## Nuclear proteome of human HAP1 cells after 24 h of dTAG-induced SMARCA4 degradation

The BAF chromatin remodelling complex uses the ATPase SMARCA4 (BRG1), or its paralog SMARCA2 (BRM), to move nucleosomes and keep regulatory DNA such as enhancers accessible. Here the endogenous SMARCA4 in near-haploid HAP1 cells carries a dTAG knock-in, so adding the dTAG ligand recruits an E3 ubiquitin ligase to the fusion protein and sends it for proteasomal degradation. Nuclear extracts from cells treated with the ligand for 24 hours were compared with vehicle (DMSO)-treated cells by label-free mass spectrometry.

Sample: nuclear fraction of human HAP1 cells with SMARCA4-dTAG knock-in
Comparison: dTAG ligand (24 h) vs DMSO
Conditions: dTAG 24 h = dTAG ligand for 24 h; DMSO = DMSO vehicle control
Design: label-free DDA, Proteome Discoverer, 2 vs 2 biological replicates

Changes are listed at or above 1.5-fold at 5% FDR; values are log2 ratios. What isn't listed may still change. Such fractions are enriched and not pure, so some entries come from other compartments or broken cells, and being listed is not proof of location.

Of 2355 proteins tested, none was higher and 1 lower in “dTAG 24 h” than in “DMSO”.

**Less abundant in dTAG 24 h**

| gene | accession | log2 ratio | consistent replicates |
| --- | --- | --- | --- |
| SMARCA4 | P51532 | -5.1 | 2/2 |

The tagged ATPase falls about 34-fold, which shows the degradation is efficient at the nuclear protein level.